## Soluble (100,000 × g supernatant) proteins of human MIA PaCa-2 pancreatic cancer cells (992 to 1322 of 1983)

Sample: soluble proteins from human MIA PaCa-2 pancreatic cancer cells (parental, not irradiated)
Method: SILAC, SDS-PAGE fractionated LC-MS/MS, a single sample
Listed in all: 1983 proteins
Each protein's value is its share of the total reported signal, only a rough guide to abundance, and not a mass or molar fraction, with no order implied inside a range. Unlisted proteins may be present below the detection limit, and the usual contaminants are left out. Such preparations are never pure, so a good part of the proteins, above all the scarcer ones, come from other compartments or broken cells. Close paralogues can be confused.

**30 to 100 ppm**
Gene name,Description,Annotated in
AAMP,Angio-associated migratory cell protein,cell membrane and cytoplasm
AARSD1,Alanyl-tRNA editing protein Aarsd1,cytoplasm
ABCF3,ATP-binding cassette sub-family F member 3,
ACACA,Acetyl-CoA carboxylase 1,cytoplasm and cytosol
ACOT1/ACOT2,Acyl-coenzyme A thioesterase 1,cytoplasm and cytosol
ACTBL2,Beta-actin-like protein 2,cytoplasm and cytoskeleton
AIMP1,Aminoacyl tRNA synthase complex-interacting multifunctional protein 1,nucleus and cytoplasm
AK6,Adenylate kinase isoenzyme 6,cytoplasm and nucleus
AMPD2,AMP deaminase 2,
ANKFY1,Rabankyrin-5,cytoplasm and endosome membrane
APIP,Methylthioribulose-1-phosphate dehydratase,cytoplasm
ARCN1,Coatomer subunit delta,cytoplasm and Golgi
ARMC1,Armadillo repeat-containing protein 1,cytoplasm and mitochondrion
ATG3,Ubiquitin-like-conjugating enzyme ATG3,cytoplasm
ATP5IF1,"ATPase inhibitor, mitochondrial",mitochondrion
ATPAF1,ATP synthase mitochondrial F1 complex assembly factor 1,mitochondrion
BACC1,BPTF-associated chromatin complex component 1,nucleus
BAG3,BAG family molecular chaperone regulator 3,nucleus and cytoplasm
BCL10,B-cell lymphoma/leukemia 10,cytoplasm and perinuclear region
BIN1,Myc box-dependent-interacting protein 1,nucleus and cytoplasm
BTF3L4,Transcription factor BTF3 homolog 4,
BZW1,eIF5-mimic protein 2,
C11orf68,UPF0696 protein C11orf68,
CALD1,Caldesmon,cytoplasm and cytoskeleton
CCDC25,Coiled-coil domain-containing protein 25,cell membrane and endomembrane system
CD2AP,CD2-associated protein,cytoplasm and cytoskeleton
CDKN2AIPNL,CDKN2AIP N-terminal-like protein,
CHMP3,Charged multivesicular body protein 3,cytoplasm and cytosol
CHMP5,Charged multivesicular body protein 5,cytoplasm and cytosol
CKS1B,Cyclin-dependent kinases regulatory subunit 1,
CNP,"2',3'-cyclic-nucleotide 3'-phosphodiesterase",membrane and melanosome
CNPY2,Protein canopy homolog 2,endoplasmic reticulum
COPS8,COP9 signalosome complex subunit 8,cytoplasm and nucleus
COPZ1,Coatomer subunit zeta-1,cytoplasm and Golgi
CORO7,Coronin-7,Golgi and cytoplasmic vesicle
CSNK2A2,Casein kinase II subunit alpha',nucleus and cytoplasm
CUL4B,Cullin-4B,cytoplasm and nucleus
CUTA,Protein CutA,
DCPS,m7GpppX diphosphatase,cytoplasm and nucleus
DDAH2,Putative hydrolase DDAH2,cytoplasm and mitochondrion
DNASE2,Deoxyribonuclease-2-alpha,lysosome
DNPEP,Aspartyl aminopeptidase,cytoplasm
DYNC1LI2,Cytoplasmic dynein 1 light intermediate chain 2,cytoplasm and cytoskeleton
EDC4,Enhancer of mRNA-decapping protein 4,cytoplasm and p-body
EFTUD2,116 kDa U5 small nuclear ribonucleoprotein component,nucleus
EIF1AX/EIF1AY,"Eukaryotic translation initiation factor 1A, X-chromosomal",cytoplasm
EIF3G,Eukaryotic translation initiation factor 3 subunit G,cytoplasm and nucleus
EIF3M,Eukaryotic translation initiation factor 3 subunit M,cytoplasm
EMD,Emerin,nucleus
ETNK1,Ethanolamine kinase 1,cytoplasm
FKBP9,Peptidyl-prolyl cis-trans isomerase FKBP9,endoplasmic reticulum
FN3K,Fructosamine-3-kinase,
FTH1,Ferritin heavy chain,cytoplasm and lysosome
FXN,"Frataxin, mitochondrial",mitochondrion and cytoplasm
GABARAPL2,Gamma-aminobutyric acid receptor-associated protein-like 2,cytoplasmic vesicle and autophagosome
GFPT1,Glutamine--fructose-6-phosphate aminotransferase [isomerizing] 1,
GINS3,DNA replication complex GINS protein PSF3,nucleus and chromosome
GINS4,DNA replication complex GINS protein SLD5,nucleus and chromosome
GIPC1,PDZ domain-containing protein GIPC1,cytoplasm and membrane
GLA,Alpha-galactosidase A,lysosome
GLB1,Beta-galactosidase,lysosome and cytoplasm
GMPR2,GMP reductase 2,
GNB2/GNB4/GNB1,Guanine nucleotide-binding protein G(I)/G(S)/G(T) subunit beta-2,cytoplasm and perinuclear region
GNPNAT1,Glucosamine 6-phosphate N-acetyltransferase,Golgi and endosome membrane
GNS,N-acetylglucosamine-6-sulfatase,lysosome
GON7,EKC/KEOPS complex subunit GON7,nucleus
GSPT1,Eukaryotic peptide chain release factor GTP-binding subunit ERF3A,
H2AZ2/H2AZ1,Histone H2A.V,nucleus and chromosome
H6PD,GDH/6PGL endoplasmic bifunctional protein,endoplasmic reticulum
HDHD2,Haloacid dehalogenase-like hydrolase domain-containing protein 2,
HDHD3,Haloacid dehalogenase-like hydrolase domain-containing protein 3,
HEATR5A,HEAT repeat-containing protein 5A,
HEXIM1,Protein HEXIM1,nucleus and cytoplasm
HMCES,Abasic site processing protein HMCES,chromosome
HNRNPC/HNRNPCL4/HNRNPCL1/…,Heterogeneous nuclear ribonucleoproteins C1/C2,nucleus
HSPA14,Heat shock 70 kDa protein 14,cytoplasm and cytosol
HYI,Putative hydroxypyruvate isomerase,
HYPK,Huntingtin-interacting protein K,nucleus and cytoplasm
IPO4,Importin-4,cytoplasm and nucleus
IRGQ,Immunity-related GTPase family Q protein,lysosome and cytoplasmic vesicle
ISCA1,"Iron-sulfur cluster assembly 1 homolog, mitochondrial",mitochondrion
IST1,IST1 homolog,cytoplasmic vesicle and cytoplasm
JPT2,Jupiter microtubule associated homolog 2,cytoplasm and nucleus
KDM1A,Lysine-specific histone demethylase 1A,nucleus and chromosome
LAMP2,Lysosome-associated membrane glycoprotein 2,lysosome and endosome membrane
LAMTOR5,Ragulator complex protein LAMTOR5,lysosome and cytoplasm
LRPAP1,Alpha-2-macroglobulin receptor-associated protein,rough endoplasmic reticulum lumen and endoplasmic reticulum
LSM4,U6 snRNA-associated Sm-like protein LSm4,nucleus
LSM6,U6 snRNA-associated Sm-like protein LSm6,cytoplasm and nucleus
MAP2K3,Dual specificity mitogen-activated protein kinase kinase 3,
MARCKSL1,MARCKS-related protein,cytoplasm and cytoskeleton
MAVS,Mitochondrial antiviral-signaling protein,mitochondrion and peroxisome
MCM5,DNA replication licensing factor MCM5,nucleus and chromosome
MCMBP,Mini-chromosome maintenance complex-binding protein,nucleus
MECR,"Enoyl-[acyl-carrier-protein] reductase, mitochondrial",mitochondrion and cytoplasm
METTL1,tRNA (guanine-N(7)-)-methyltransferase,nucleus
MKI67,Proliferation marker protein Ki-67,chromosome and nucleus
MMAB,Corrinoid adenosyltransferase MMAB,mitochondrion
MOB1A/MOB1B,MOB kinase activator 1A,
MSH2,DNA mismatch repair protein Msh2,nucleus and chromosome
MSRA,Mitochondrial peptide methionine sulfoxide reductase,mitochondrion and cytoplasm
MVK,Mevalonate kinase,cytoplasm and peroxisome
MYH14,Myosin-14,
NAPA,Alpha-soluble NSF attachment protein,cell membrane
NAPG,Gamma-soluble NSF attachment protein,membrane and Golgi
NDUFAB1,"Acyl carrier protein, mitochondrial",mitochondrion
NDUFV2,"NADH dehydrogenase [ubiquinone] flavoprotein 2, mitochondrial",mitochondrion
NHERF1,Na(+)/H(+) exchange regulatory cofactor NHE-RF1,cytoplasm and apical cell membrane
NIT1,Deaminated glutathione amidase,mitochondrion and cytoplasm
NLE1,Notchless protein homolog 1,nucleus and nucleolus
NMI,N-myc-interactor,cytoplasm and nucleus
NTMT1,N-terminal Xaa-Pro-Lys N-methyltransferase 1,nucleus
NUDT21,Cleavage and polyadenylation specificity factor subunit 5,nucleus and cytoplasm
OGFOD1,Prolyl 3-hydroxylase OGFOD1,cytoplasm and nucleus
PAPOLA/PAPOLB,Poly(A) polymerase alpha,cytoplasm and nucleus
PDHA1/PDHA2,"Pyruvate dehydrogenase E1 component subunit alpha, somatic form, mitochondrial",mitochondrion
PDHX,"Pyruvate dehydrogenase protein X component, mitochondrial",mitochondrion
PFDN4,Prefoldin subunit 4,nucleus and cytoplasm
PFKM,"ATP-dependent 6-phosphofructokinase, muscle type",cytoplasm
PLCB3,"1-phosphatidylinositol 4,5-bisphosphate phosphodiesterase beta-3",cytoplasm and membrane
PMVK,Phosphomevalonate kinase,cytoplasm and cytosol
POGLUT3,Protein O-glucosyltransferase 3,endoplasmic reticulum
POLE3,DNA polymerase epsilon subunit 3,nucleus
PPIF,"Peptidyl-prolyl cis-trans isomerase F, mitochondrial",mitochondrion
PPIH,Peptidyl-prolyl cis-trans isomerase H,nucleus and cytoplasm
PPIL3,Peptidyl-prolyl cis-trans isomerase-like 3,
PPP1CB,Serine/threonine-protein phosphatase PP1-beta catalytic subunit,cytoplasm and nucleus
PPP1CC,Serine/threonine-protein phosphatase PP1-gamma catalytic subunit,cytoplasm and nucleus
PPP6C,Serine/threonine-protein phosphatase 6 catalytic subunit,mitochondrion and cytoplasm
PPT1,Palmitoyl-protein thioesterase 1,lysosome and secreted
PRMT3,Protein arginine N-methyltransferase 3,cytoplasm and cytosol
PSMB2,Proteasome subunit beta type-2,cytoplasm and nucleus
PSMB4,Proteasome subunit beta type-4,cytoplasm and nucleus
PSMB6,Proteasome subunit beta type-6,cytoplasm and nucleus
PSMB7,Proteasome subunit beta type-7,cytoplasm and nucleus
PSMC4,26S proteasome regulatory subunit 6B,cytoplasm and nucleus
PSMD12,26S proteasome non-ATPase regulatory subunit 12,
PSMD4,26S proteasome non-ATPase regulatory subunit 4,
PSMD7,26S proteasome non-ATPase regulatory subunit 7,
PTGR2,Prostaglandin reductase 2,cytoplasm
PTPN1,Tyrosine-protein phosphatase non-receptor type 1,endoplasmic reticulum
PUF60,Poly(U)-binding-splicing factor PUF60,nucleus
PUS1,Pseudouridylate synthase 1 homolog,mitochondrion and nucleus
PYCR3,Pyrroline-5-carboxylate reductase 3,cytoplasm
QKI,KH domain-containing RNA-binding protein QKI,nucleus and cytoplasm
RABGGTB,Geranylgeranyl transferase type-2 subunit beta,
RAD23A,UV excision repair protein RAD23 homolog A,nucleus
RAVER1,Ribonucleoprotein PTB-binding 1,nucleus and cytoplasm
RBMX/RBMXL1,"RNA-binding motif protein, X chromosome",nucleus
RECQL,ATP-dependent DNA helicase Q1,nucleus
RFK,Riboflavin kinase,cytoplasm
RGS10,Regulator of G-protein signaling 10,cytoplasm and cytosol
RPS28,Small ribosomal subunit protein eS28,cytoplasm and cytosol
RRAGC/RRAGD,Ras-related GTP-binding protein C,cytoplasm and nucleus
RTCB,RNA-splicing ligase RtcB homolog,nucleus and cytoplasm
RUFY1,RUN and FYVE domain-containing protein 1,early endosome membrane
SAFB2,Scaffold attachment factor B2,cytoplasm and nucleus
SCO1,"Protein SCO1 homolog, mitochondrial",mitochondrion
SEC31A,Protein transport protein Sec31A,cytoplasm and cytoplasmic vesicle
SEPTIN10,Septin-10,cytoplasm and cytoskeleton
SEPTIN8,Septin-8,cytoplasm and cytoskeleton
SERBP1,SERPINE1 mRNA-binding protein 1,cytoplasm and nucleus
SF3A3,Splicing factor 3A subunit 3,nucleus
SIL1,Nucleotide exchange factor SIL1,endoplasmic reticulum
SKIC8,Superkiller complex protein 8,nucleus and cytoplasm
SLMAP,Sarcolemmal membrane-associated protein,cell membrane and sarcolemma
SMC4,Structural maintenance of chromosomes protein 4,nucleus and cytoplasm
SNAPIN,SNARE-associated protein Snapin,membrane and cytoplasm
SNRPD1,Small nuclear ribonucleoprotein Sm D1,cytoplasm and cytosol
SNRPD3,Small nuclear ribonucleoprotein Sm D3,cytoplasm and cytosol
SNRPG/SNRPGP15,Small nuclear ribonucleoprotein G,cytoplasm and cytosol
SNX1,Sorting nexin-1,endosome membrane and Golgi
SPRYD4,SPRY domain-containing protein 4,
SRXN1,Sulfiredoxin-1,cytoplasm
STAU1,Double-stranded RNA-binding protein Staufen homolog 1,cytoplasm and rough endoplasmic reticulum
STUB1,E3 ubiquitin-protein ligase CHIP,cytoplasm and nucleus
SUMF1,Formylglycine-generating enzyme,endoplasmic reticulum
SUMO3,Small ubiquitin-related modifier 3,cytoplasm and nucleus
SWAP70,Switch-associated protein 70,cytoplasm and cell membrane
TBC1D13,TBC1 domain family member 13,membrane and cytoplasm
TFG,Protein TFG,endoplasmic reticulum
TK1,"Thymidine kinase, cytosolic",cytoplasm
TKFC,Triokinase/FMN cyclase,
TP53BP1,TP53-binding protein 1,nucleus and chromosome
TP53RK,EKC/KEOPS complex subunit TP53RK,cytoplasm and nucleus
TPMT,Thiopurine S-methyltransferase,cytoplasm
TPP1,Tripeptidyl-peptidase 1,lysosome and melanosome
TRAPPC3,Trafficking protein particle complex subunit 3,Golgi and endoplasmic reticulum
TSC22D1,TSC22 domain family protein 1,cytoplasm and nucleus
TXLNA,Alpha-taxilin,
UBE2G1,Ubiquitin-conjugating enzyme E2 G1,
UBE2Z,Ubiquitin-conjugating enzyme E2 Z,cytoplasm and nucleus
UBFD1,Ubiquitin domain-containing protein UBFD1,
UGGT1,UDP-glucose:glycoprotein glucosyltransferase 1,endoplasmic reticulum
VAT1,Synaptic vesicle membrane protein VAT-1 homolog,cytoplasm and mitochondrion
VPS25,Vacuolar protein-sorting-associated protein 25,cytoplasm and endosome membrane
VPS29,Vacuolar protein sorting-associated protein 29,cytoplasm and membrane
VPS4A,Vacuolar protein sorting-associated protein 4A,late endosome membrane and midbody
WDR12,Ribosome biogenesis protein WDR12,nucleus and nucleolus
WDR18,WD repeat-containing protein 18,nucleus and nucleolus
WDR44,WD repeat-containing protein 44,cytoplasm and cytosol
XPNPEP3,Xaa-Pro aminopeptidase 3,mitochondrion and cytoplasm
XRCC5,X-ray repair cross-complementing protein 5,nucleus and nucleolus
ZC3H15,Zinc finger CCCH domain-containing protein 15,cytoplasm and nucleus
ZYX,Zyxin,cytoplasm and cytoskeleton

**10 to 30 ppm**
Gene,Protein,Annotated in
ACADS,"Short-chain specific acyl-CoA dehydrogenase, mitochondrial",mitochondrion
AIDA,"Axin interactor, dorsalization-associated protein",
ALDH16A1,Aldehyde dehydrogenase family 16 member A1,
ANKHD1/ANKRD17,Ankyrin repeat and KH domain-containing protein 1,cytoplasm
AP1B1,AP-1 complex subunit beta-1,Golgi and cytoplasmic vesicle
AP1G1,AP-1 complex subunit gamma-1,Golgi and cytoplasmic vesicle
AP2S1,AP-2 complex subunit sigma,cell membrane and membrane
ARAF,Serine/threonine-protein kinase A-Raf,
ARL1,ADP-ribosylation factor-like protein 1,Golgi and membrane
ARPC1A,Actin-related protein 2/3 complex subunit 1A,cytoplasm and cytoskeleton
ATP5PF,"ATP synthase peripheral stalk subunit F6, mitochondrial",mitochondrion
ATP6V1F,V-type proton ATPase subunit F,cytoplasmic vesicle and secretory vesicle
BOD1,Biorientation of chromosomes in cell division protein 1,cytoplasm and cytoskeleton
BPHL,Serine hydrolase BPHL,mitochondrion
CAMK1/CAMK1D,Calcium/calmodulin-dependent protein kinase type 1,cytoplasm and nucleus
CARHSP1,Calcium-regulated heat-stable protein 1,cytoplasm and p-body
CCDC43,Coiled-coil domain-containing protein 43,
CDC123,Translation initiation factor eIF2 assembly protein,cytoplasm
CDC73,Parafibromin,nucleus
CDK4,Cyclin-dependent kinase 4,cytoplasm and nucleus
CDK7,Cyclin-dependent kinase 7,nucleus and cytoplasm
CEP170,Centrosomal protein of 170 kDa,cytoplasm and cytoskeleton
CHAC2,Glutathione-specific gamma-glutamylcyclotransferase 2,cytoplasm and cytosol
CKMT1A,"Creatine kinase U-type, mitochondrial",mitochondrion
CNN2,Calponin-2,
COPE,Coatomer subunit epsilon,cytoplasm and Golgi
COX5B,"Cytochrome c oxidase subunit 5B, mitochondrial",mitochondrion
CTBP2,C-terminal-binding protein 2,nucleus and synapse
CYFIP1/CYFIP2,Cytoplasmic FMR1-interacting protein 1,cytoplasm and perinuclear region
DCTN2,Dynactin subunit 2,cytoplasm and cytoskeleton
DDX1,ATP-dependent RNA helicase DDX1,nucleus and cytoplasm
DECR1,"2,4-dienoyl-CoA reductase [(3E)-enoyl-CoA-producing], mitochondrial",mitochondrion
DHRS11,Dehydrogenase/reductase SDR family member 11,secreted
DHTKD1,2-oxoadipate dehydrogenase complex component E1,mitochondrion
DLAT,"Dihydrolipoyllysine-residue acetyltransferase component of pyruvate dehydrogenase complex, mitochondrial",mitochondrion
DNAJA1,DnaJ homolog subfamily A member 1,membrane and cytoplasm
DRG1,Developmentally-regulated GTP-binding protein 1,nucleus and cytoplasm
DYNC1I2,Cytoplasmic dynein 1 intermediate chain 2,cytoplasm and cytoskeleton
EEF1AKMT4/EEF1AKMT4-ECE2,EEF1A lysine methyltransferase 4,
EIF2B1,Translation initiation factor eIF2B subunit alpha,cytoplasm and cytosol
EIF3H,Eukaryotic translation initiation factor 3 subunit H,cytoplasm
EIF4B,Eukaryotic translation initiation factor 4B,
ENAH,Protein enabled homolog,cytoplasm and cytoskeleton
ENY2,Transcription and mRNA export factor ENY2,nucleus and nucleoplasm
EPRS1,Bifunctional glutamate/proline--tRNA ligase,cytoplasm and cytosol
EXOSC4,Exosome complex component RRP41,cytoplasm and nucleus
FAH,Fumarylacetoacetase,
FAHD1,"Oxaloacetate tautomerase FAHD1, mitochondrial",mitochondrion and cytoplasm
FLYWCH2,FLYWCH family member 2,
FN3KRP,Ketosamine-3-kinase,
FNTA,Protein farnesyltransferase/geranylgeranyltransferase type-1 subunit alpha,
GABARAP/GABARAPL1,Gamma-aminobutyric acid receptor-associated protein,cytoplasmic vesicle and autophagosome membrane
GALK2,N-acetylgalactosamine kinase,
GCN1,Stalled ribosome sensor GCN1,cytoplasm
GGPS1,Geranylgeranyl pyrophosphate synthase,cytoplasm and perinuclear region
GLMN,Glomulin,
GM2A,Ganglioside GM2 activator,lysosome
GNAI2/GNAT1/GNAI1/…,Guanine nucleotide-binding protein G(i) subunit alpha-2,cytoplasm and cytoskeleton
GRIPAP1,GRIP1-associated protein 1,early endosome membrane and recycling endosome membrane
GRSF1,G-rich sequence factor 1,mitochondrion and cytoplasm
GTF2I,General transcription factor II-I,cytoplasm and nucleus
HDAC1,Histone deacetylase 1,nucleus
HPDL,4-hydroxyphenylpyruvate dioxygenase-like protein,mitochondrion
IRF2BP2,Interferon regulatory factor 2-binding protein 2,cytoplasm and nucleus
IRF3,Interferon regulatory factor 3,cytoplasm and nucleus
ISCU,Iron-sulfur cluster assembly enzyme ISCU,mitochondrion and cytoplasm
KIFBP,KIF-binding protein,cytoplasm and cytoskeleton
LSM1,U6 snRNA-associated Sm-like protein LSm1,cytoplasm and p-body
LSM8,U6 snRNA-associated Sm-like protein LSm8,nucleus
MAN2B1,Lysosomal alpha-mannosidase,lysosome
MAP2K4,Dual specificity mitogen-activated protein kinase kinase 4,cytoplasm and nucleus
MESD,LRP chaperone MESD,endoplasmic reticulum
MIEN1,Migration and invasion enhancer 1,cytoplasm and cytosol
MINPP1,Multiple inositol polyphosphate phosphatase 1,endoplasmic reticulum and secreted
MTHFD2,"Bifunctional methylenetetrahydrofolate dehydrogenase/cyclohydrolase, mitochondrial",mitochondrion
MYCBP,c-Myc-binding protein,cytoplasm and nucleus
NEDD8,Ubiquitin-like protein NEDD8,nucleus
NUDCD3,NudC domain-containing protein 3,
NUDT9,"ADP-ribose pyrophosphatase, mitochondrial",mitochondrion
OSGEP,tRNA N6-adenosine threonylcarbamoyltransferase,cytoplasm and nucleus
OVCA2,Esterase OVCA2,
PAIP1,Polyadenylate-binding protein-interacting protein 1,cytoplasm
PDE12,"2',5'-phosphodiesterase 12",mitochondrion
PDE6D,"Retinal rod rhodopsin-sensitive cGMP 3',5'-cyclic phosphodiesterase subunit delta",cytoplasm and cytosol
PFKFB2,"6-phosphofructo-2-kinase/fructose-2,6-bisphosphatase 2",
PLD3,5'-3' exonuclease PLD3,endoplasmic reticulum and lysosome
PLOD3,Multifunctional procollagen lysine hydroxylase and glycosyltransferase LH3,rough endoplasmic reticulum and endoplasmic reticulum
PNPO,Pyridoxine-5'-phosphate oxidase,
PODXL,Podocalyxin,apical cell membrane and cell projection
POLR1C,DNA-directed RNA polymerases I and III subunit RPAC1,nucleus and nucleolus
PPM1B/PPM1A,Protein phosphatase 1B,cytoplasm and cytosol
PPP2R5E/PPP2R5B,Serine/threonine-protein phosphatase 2A 56 kDa regulatory subunit epsilon isoform,cytoplasm
PRKCI,Protein kinase C iota type,cytoplasm and membrane
PSMA2,Proteasome subunit alpha type-2,cytoplasm and nucleus
PSMB3,Proteasome subunit beta type-3,cytoplasm and nucleus
PSMD6,26S proteasome non-ATPase regulatory subunit 6,
PTGES2,Prostaglandin E synthase 2,Golgi and cytoplasm
PUDP,Pseudouridine-5'-phosphatase,
RAB13,Ras-related protein Rab-13,cell membrane and cytoplasmic vesicle membrane
RAB9A,Ras-related protein Rab-9A,cell membrane and endoplasmic reticulum
RNF14,E3 ubiquitin-protein ligase RNF14,cytoplasm and nucleus
RPL23,Large ribosomal subunit protein uL14,cytoplasm
RPS21,Small ribosomal subunit protein eS21,cytoplasm and cytosol
SAMHD1,Deoxynucleoside triphosphate triphosphohydrolase SAMHD1,nucleus and chromosome
SAR1A,Small COPII coat GTPase SAR1A,endoplasmic reticulum and Golgi
SARS2,"Serine--tRNA ligase, mitochondrial",mitochondrion
SCRN1,Secernin-1,cytoplasm
SDHAF2,"Succinate dehydrogenase assembly factor 2, mitochondrial",mitochondrion
SEC14L2,SEC14-like protein 2,cytoplasm and nucleus
SEH1L,Nucleoporin SEH1,chromosome and centromere
SMAP,Small acidic protein,
SMNDC1,Survival of motor neuron-related-splicing factor 30,nucleus and cajal body
SNAP29,Synaptosomal-associated protein 29,cytoplasm and Golgi
SNRPE,Small nuclear ribonucleoprotein E,cytoplasm and cytosol
SSU72,RNA polymerase II subunit A C-terminal domain phosphatase SSU72,nucleus and cytoplasm
STK38,Serine/threonine-protein kinase 38,nucleus and cytoplasm
TAGLN,Transgelin,cytoplasm
TBL1XR1/TBL1Y/TBL1X,F-box-like/WD repeat-containing protein TBL1XR1,nucleus
TCEAL3/TCEAL6/TCEAL5,Transcription elongation factor A protein-like 3,nucleus
UACA,Uveal autoantigen with coiled-coil domains and ankyrin repeats,nucleus and cytoplasm
UBQLN4,Ubiquilin-4,nucleus and cytoplasm
UBXN7,UBX domain-containing protein 7,nucleus
UNC119B,Protein unc-119 homolog B,cell projection and cilium
XRCC4,DNA repair protein XRCC4,nucleus and chromosome
YES1/SRC/FYN,Tyrosine-protein kinase Yes,cell membrane and cytoplasm
YKT6,Synaptobrevin homolog YKT6,cytoplasm and cytosol